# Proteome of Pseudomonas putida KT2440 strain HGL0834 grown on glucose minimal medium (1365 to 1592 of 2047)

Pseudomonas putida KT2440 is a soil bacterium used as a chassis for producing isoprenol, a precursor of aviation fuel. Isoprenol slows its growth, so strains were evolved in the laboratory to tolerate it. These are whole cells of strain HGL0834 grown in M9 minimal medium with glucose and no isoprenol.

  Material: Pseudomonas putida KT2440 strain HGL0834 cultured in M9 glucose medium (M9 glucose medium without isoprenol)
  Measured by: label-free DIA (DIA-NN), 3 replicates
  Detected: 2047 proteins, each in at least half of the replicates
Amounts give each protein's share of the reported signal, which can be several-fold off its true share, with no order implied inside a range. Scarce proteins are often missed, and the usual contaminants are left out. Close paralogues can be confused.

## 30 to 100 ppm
Acetyl-coenzyme A synthetase 2 (acsA2); adh; Alcohol dehydrogenase cytochrome c subunit (adhB); Bis(5'-nucleosyl)-tetraphosphatase, symmetrical (apaH); arcD; Shikimate kinase (aroK); 8-amino-7-oxononanoate synthase (bioF); Pimeloyl-[acp] methyl ester esterase (bioH); Dihydrolipoamide acetyltransferase component of pyruvate dehydrogenase complex (bkdB); DNA-binding transcriptional dual regulator (bolA); Cytochrome c-type biogenesis protein CcmE (ccmE); Protein-glutamate methylesterase/protein-glutamine glutaminase of group 3 operon (cheB3); Precorrin-2 C(20)-methyltransferase (cobI); Corrinoid adenosyltransferase (cobO); DNA-binding response regulator (colR); copA; copR; 3-demethoxyubiquinol 3-hydroxylase (coq7); Repressor of copper utilisation proteins (csoR); Multicopper oxidase (cumA); NADPH-dependent curcumin/dihydrocurcumin reductase (curA); 3'(2'),5'-bisphosphate nucleotidase CysQ (cysQ); Two component heavy metal response regulator (czcR-I); tRNA-dihydrouridine(20/20a) synthase (dusA); Deoxyuridine 5'-triphosphate nucleotidohydrolase (dut).
1-deoxy-D-xylulose 5-phosphate reductoisomerase (dxr); Erythrose-4-phosphate dehydrogenase (epd); Long-chain-fatty-acid--CoA ligase (fadD-II); Iron(III) iron ABC transporter, periplasmic iron-binding protein (fbpA); Formate dehydrogenase-O, gamma subunit (fdoI); 2Fe-2S ferredoxin (fdx); Flagellar hook protein FlgE (flgE); Flagellar M-ring protein (fliF); Flagellar protein FliL (fliL); Dihydrofolate synthase/folylpolyglutamate synthase (folC); Phosphofructokinase (fruK); DNA translocase FtsK (ftsK); Cell division protein FtsX (ftsX); Regulator of DnaA that prevents premature reinitiation of DNA replication (hda); Co-chaperone protein HscB homolog (hscB); Type I restriction-modification system, S subunit (hsdS); DNA-binding transcriptional dual regulator 2Fe-2S cluster IscR (iscR); Farnesyl diphosphate synthase (ispA); D-lactate dehydrogenase (ldhA); Lipopolysaccharide export system protein LptC (lptC); Diaminopimelate decarboxylase (lysA-I); 7-methyl-GTP pyrophosphatase (maf-2); Biotin carboxylase (mccA); tRNA dimethylallyltransferase (miaA); Probable septum site-determining protein MinC (minC).
Molybdopterin molybdenumtransferase (moeA); Molybdopterin-synthase adenylyltransferase (moeB); UDP-N-acetylenolpyruvoylglucosamine reductase (murB); N-acetylmuramate alpha-1-phosphate uridylyltransferase (murU); Formamidopyrimidine-DNA glycosylase (mutM); Quinolinate synthase (nadA); Probable nicotinate-nucleotide adenylyltransferase (nadD); nlpD; ADP-dependent (S)-NAD(P)H-hydrate dehydratase (nnrD); NUDIX hydrolase with low 3-phosphohydroxypyruvate phosphatase activity (nudL); NADH-quinone oxidoreductase subunit A (nuoA); NADH-quinone oxidoreductase subunit M (nuoM); 3-oxoadipate CoA-transferase (pcaI); 3-oxoadipate CoA-transferase subunit B (pcaJ); Quinoprotein alcohol dehydrogenase PedH (pedH); Phosphate regulon transcriptional regulatory protein PhoB (phoB); Glycerol-3-phosphate acyltransferase (plsB); Nicotinate phosphoribosyltransferase (pncB); NMN amidohydrolase (pncC); NAD(P) transhydrogenase subunit beta (pntB); 1-acyl-sn-glycerol-3-phosphate acyltransferase (PP_0058); Lipid A biosynthesis lauroyl acyltransferase (PP_0063); Lipoprotein (PP_0091); Lipoprotein (PP_0139); Probable Fe(2+)-trafficking protein (PP_0285).
DUF904 domain-containing protein (PP_0318); diguanylate cyclase (PP_0563); Lipoprotein (PP_0576); Thiolase family protein (PP_0582); 3-phosphoglycerate kinase (PP_0587); Chromosome partitioning protein (PP_0694); Uncharacterized protein (PP_0695); Uncharacterized protein (PP_0749); Phospholipid/glycerol acyltransferase domain-containing protein (PP_0756); Glutathione peroxidase (PP_0777); Lipid/polyisoprenoid-binding YceI-like domain-containing protein (PP_0891); Carbon-nitrogen hydrolase family protein (PP_0939); SnoaL-like domain-containing protein (PP_0971); histidine kinase (PP_1013); Transcriptional regulator, PadR family (PP_1057); MutT/nudix family protein (PP_1062); ABC transporter, ATP-binding protein (PP_1078); OmpA family protein (PP_1122); Hydrolase (PP_1126); DUF2288 domain-containing protein (PP_1142); Lipoprotein (PP_1153); Bacterial virulence domain-containing protein (PP_1201); Cold-shock protein (PP_1209); Oxidoreductase, short-chain dehydrogenase/reductase family (PP_1274); Transcriptional regulator, AraC family (PP_1395).
DUF4917 domain-containing protein (PP_1406); 3-hydroxyisobutyryl-CoA hydrolase (PP_1412); Tricarboxylate transport protein TctC (PP_1418); Proteinase inhibitor I42 chagasin domain-containing protein (PP_1442); YaeQ family protein (PP_1476); Tellurite resistance TerB family protein (PP_1487); Lipoprotein (PP_1498); Beta-monoglucosyldiacylglycerol synthase (PP_1526); Sorbitol dehydrogenase (PP_1660); Glutathione peroxidase (PP_1686); Uncharacterized protein (PP_1717); Phosphoserine phosphatase (PP_1721); Acylneuraminate cytidylyltransferase (PP_1790); Glycosyl transferase, group 2 family protein (PP_1793); Oxidase (PP_1832); MotA/TolQ/ExbB proton channel family protein (PP_1898); Uncharacterized protein (PP_1959); dGMP, dTMP, dhydroxyCMP kinase (PP_1964); TetR family transcriptional regulator (PP_1968); Lipoprotein (PP_1970); Uncharacterized protein (PP_2103); DUF1653 domain-containing protein (PP_2138); Response regulator (PP_2165); PNPLA domain-containing protein (PP_2305); Lipoprotein (PP_2306).
Acyl-CoA thioesterase II (PP_2308); 2-dehydropantoate 2-reductase (PP_2325); Retropepsin-like aspartic endopeptidase domain-containing protein (PP_2332); PepSY domain-containing protein (PP_2345); histidine kinase (PP_2356); Cytochrome oxidase biogenesis protein (PP_2379); SPOR domain-containing protein (PP_2449); Lipoprotein (PP_2462); Probable transcriptional regulatory protein PP_2550 (PP_2550); Acetyltransferase, GNAT family (PP_2583); Transcriptional regulator, TetR family (PP_2806); ATP-binding protein (PP_3024); Uncharacterized protein (PP_3104); Oxidoreductase (PP_3133); Glycosyl transferase, group 1 family protein (PP_3139); Metal-pseudopaline receptor CntO (PP_3155); Acetyltransferase, GNAT family (PP_3289); Hydroxycinnamic acid degradation regulator (PP_3359); Uncharacterized protein (PP_3441); Response regulator receiver protein (PP_3484); Bleomycin resistance protein (PP_3509); Uncharacterized protein (PP_3627); Cytochrome c family protein (PP_3822); Cytochrome c-type protein (PP_3823); Transcriptional regulator, Cro/CI family (PP_3896).
DNA (cytosine-5-)-methyltransferase (PP_3989); DUF4892 domain-containing protein (PP_4163); Lipoprotein (PP_4199); TetR family transcriptional regulator (PP_4295); Peptidyl-prolyl cis-trans isomerase (PP_4313); Lipoprotein (PP_4319); ABC transporter, ATP-binding protein/permease protein (PP_4542); VWA domain-containing protein (PP_4574); DUF465 domain-containing protein (PP_4593); TfoX C-terminal domain-containing protein (PP_4685); Heme/hemin ABC transporter, periplasmic heme/hemin-binding protein (PP_4689); HDOD domain-containing protein (PP_4906); Transporter, NCS1 nucleoside transporter family (PP_4921); D-arabinose 1-dehydrogenase (PP_4932); Metal ABC transporter ATPase (PP_4933); Glycosyl transferase (PP_4938); Glycosyltransferase family 2 protein (PP_4939); Peptidase, TldD/PmbA family (PP_4949); Ribosomal RNA small subunit methyltransferase D (PP_5114); NRDE family protein (PP_5144); Histidinol-phosphatase (PP_5147); RND efflux transporter (PP_5173); HlyD family secretion protein (PP_5175); Cell division protein ZapA (PP_5202); Oxidoreductase, iron-sulfur-binding (PP_5212).
(S)-ureidoglycine aminohydrolase cupin domain-containing protein (PP_5279); Lipoprotein (PP_5319); Metal ion transporter (PP_5322); Long-chain acyl-CoA thioester hydrolase (PP_5331); Transcriptional regulator, RpiR family (PP_5350); Metal-binding chaperone (PP_5393); Phosphatidylserine decarboxylase proenzyme (psd); Peptidyl-tRNA hydrolase (pth); Phosphotransferase system enzyme IIA, regulation of potassium transport (ptsN); Uricase/urate oxidase (puuD); 5-oxoprolinase subunit A 2 (pxpA2); PydP transporter, NCS1 nucleoside transporter family (pydP); 7-cyano-7-deazaguanine synthase (queC); 6-carboxy-5,6,7,8-tetrahydropterin synthase (queD); Quinate dehydrogenase (Quinone) (quiA); 3-dehydroshikimate dehydratase (quiC1); DNA repair protein RadA (radA); Replication-associated recombination protein A (rarA); Ribosome-associated ATPase (rbbA); rbsA; ATP-dependent DNA helicase RecG (recG); DNA repair protein RecN (recN); Ribosomal RNA large subunit methyltransferase J (rlmJ); Ribonuclease D (rnd); Ribonuclease PH (rph).
Small ribosomal subunit biogenesis GTPase RsgA (rsgA); Holliday junction branch migration complex subunit RuvB (ruvB); FAD assembly factor SdhE (sdhE); Protein-export membrane protein SecF (secF); Selenide, water dikinase (selD); Phosphohistidine phosphatase SixA (sixA); SsrA-binding protein (smpB); Stringent starvation protein A (sspA); Taurine ABC transporter periplasmic binding subunit (tauA); Alpha-ketoglutarate-dependent taurine dioxygenase (tauD); Acyl-CoA thioesterase I/protease I/lysophospholipase L1 (tesA); Maltokinase (treSB); tRNA pseudouridine synthase D (truD); Threonylcarbamoyl-AMP synthase (tsaC); tRNA N6-adenosine threonylcarbamoyltransferase (tsaD); Ubiquinone biosynthesis accessory factor UbiJ (ubiJ); UvrABC system protein B (uvrB); Lipopolysaccharide core heptose(I) kinase (waaP); Glycosyl transferase WbpY (wbpY); XenA (xenA); Exodeoxyribonuclease 7 small subunit (xseB); Cys-tRNA(Pro)/Cys-tRNA(Cys) deacylase (ybaK); Probable ATP-binding protein YbiT (ybiT); Maturation enzyme (yciO); Diguanylate cyclase with phosphodiesterase domain (yegE).
ABC-type dipeptide transporter (yejF); Probable ATP-binding protein YheS (yheS); Alcohol dehydrogenase, NAD(P)-dependent (yqhD).